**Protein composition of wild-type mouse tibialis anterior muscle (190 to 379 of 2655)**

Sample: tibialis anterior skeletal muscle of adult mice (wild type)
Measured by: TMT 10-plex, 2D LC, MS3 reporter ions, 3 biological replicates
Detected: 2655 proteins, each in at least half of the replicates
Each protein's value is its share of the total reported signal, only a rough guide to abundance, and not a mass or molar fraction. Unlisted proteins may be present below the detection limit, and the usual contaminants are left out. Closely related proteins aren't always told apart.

Sptb [0.05%]
Ndufa7 [0.05%]
Prdx1 [0.05%]
Ndufs4 [0.049%]
Ldhb [0.048%]
Gatd3 [0.048%]
Slc25a11 [0.048%]
Phkb [0.048%]
Prdx6 [0.048%]
Phkg1 [0.047%]
Synpo2 [0.047%]
Plin4 [0.047%]
Prdx3 [0.047%]
Col6a1 [0.046%]
Ndufb4 [0.046%]
Capza2 [0.046%]
Txn [0.046%]
Myom3 [0.045%]
Ppp1r3a [0.045%]
Tmod4 [0.045%]
Hspb1 [0.045%]
Lamb1 [0.044%]
Mtco2 [0.044%]
Sdhb [0.044%]
Hspe1 [0.043%]
Hsp90ab1 [0.043%]
Pebp1 [0.042%]
Vapb [0.042%]
Cavin1 [0.042%]
Crat [0.042%]
Samm50 [0.042%]
Pzp [0.042%]
Cav1 [0.041%]
Jph1 [0.041%]
Cltc [0.041%]
Aldh6a1 [0.041%]
Sptan1 [0.041%]
Ndufb10 [0.041%]
Stac3 [0.041%]
Anxa2 [0.041%]
Synm [0.041%]
Casq2 [0.041%]
Ola1 [0.04%]
H1-0 [0.04%]
Ndufs3 [0.04%]
Ogn [0.039%]
Lmcd1 [0.039%]
Padi2 [0.039%]
Ndufs6 [0.038%]
Coq9 [0.038%]
Eprs1 [0.038%]
Pdlim3 [0.038%]
Ndufa9 [0.037%]
Gdi2 [0.037%]
Uba1 [0.037%]
Cyc1 [0.037%]
Cox6b1 [0.037%]
Myh11 [0.037%]
Cmya5 [0.036%]
Anxa5 [0.036%]
Glud1 [0.036%]
Ndufa13 [0.036%]
Coq8a [0.036%]
Ndufs8 [0.036%]
Apoa1 [0.036%]
Hhatl [0.036%]
Rdx [0.035%]
Npepps [0.035%]
Decr1 [0.035%]
Mybph [0.035%]
Atp5f1d [0.035%]
Phb2 [0.035%]
Stip1 [0.035%]
Glo1 [0.034%]
Pgm1 [0.034%]
Ube2l3 [0.034%]
Ndufc2 [0.034%]
Hpx [0.034%]
Rps3a [0.034%]
Serpina1e [0.033%]
Mtnd4 [0.033%]
Apobec2 [0.033%]
Rpl6 [0.032%]
Ehd2 [0.032%]
Dysf [0.032%]
Phb1 [0.032%]
Myh9 [0.031%]
Serpina3k [0.031%]
Bsg [0.031%]
Lgals1 [0.031%]
Flna [0.031%]
Hibch [0.03%]
Ddb1 [0.03%]
Ndrg2 [0.03%]
Rtn4 [0.03%]
Pcca [0.03%]
Acyp2 [0.03%]
Ech1 [0.03%]
Tpt1 [0.03%]
Pdhx [0.029%]
Rtn2 [0.029%]
Tgm2 [0.029%]
Acads [0.029%]
Cand2 [0.028%]
Uqcrq [0.028%]
Eef1a1 [0.028%]
Ndufb11 [0.028%]
Atp5me [0.028%]
Gstm1 [0.028%]
Speg [0.028%]
Atp1b1 [0.028%]
Ca2 [0.027%]
Capn1 [0.027%]
Tmod1 [0.027%]
Nt5c3a [0.026%]
Tuba4a [0.026%]
Hspb6 [0.026%]
Mpi [0.026%]
Jph2 [0.026%]
Wdr1 [0.026%]
Letm1 [0.025%]
Sptbn1 [0.025%]
Ahcy [0.025%]
Eif5a [0.025%]
Nampt [0.025%]
Ndufb7 [0.025%]
Vapa [0.025%]
Sod2 [0.025%]
Rack1 [0.025%]
Esd [0.025%]
Dbi [0.024%]
Nrap [0.024%]
Tagln [0.024%]
Ivd [0.024%]
Ywhaz [0.024%]
Prkar2a [0.024%]
Ywhag [0.024%]
Calr [0.024%]
Lamb2 [0.024%]
Hspa4 [0.024%]
Atp5f1e [0.024%]
Cdc42 [0.023%]
Gyg1 [0.023%]
Dhrs7c [0.023%]
Arhgdia [0.023%]
Aifm1 [0.023%]
Ube2n [0.022%]
Unc45b [0.022%]
Adh5 [0.022%]
Prep [0.022%]
Myoz3 [0.022%]
Pccb [0.021%]
Map4 [0.021%]
Myh3 [0.021%]
Macrod1 [0.021%]
Sdhc [0.021%]
Ankrd2 [0.021%]
Cd36 [0.021%]
Adsl [0.021%]
Rpl4 [0.021%]
Mthfd1 [0.02%]
Gstm5 [0.02%]
Mtatp6 [0.02%]
Psma1 [0.02%]
Bag3 [0.02%]
Rpl7 [0.02%]
Glrx3 [0.02%]
Mccc1 [0.02%]
Rps3 [0.02%]
Nid1 [0.02%]
Gbe1 [0.02%]
Pgp [0.02%]
Pdlim7 [0.02%]
Pdpr [0.02%]
Rps25 [0.02%]
Cct8 [0.02%]
Cmbl [0.019%]
Hsp90b1 [0.019%]
Echs1 [0.019%]
Fhl3 [0.019%]
Cct3 [0.019%]
Fundc2 [0.019%]
Ppp2r1a [0.019%]
Pfn1 [0.019%]
Ppa1 [0.019%]
Opa1 [0.019%]
Psap [0.019%]
Fbp2 [0.019%]
Txnrd1 [0.019%]
Hnrnpk [0.018%]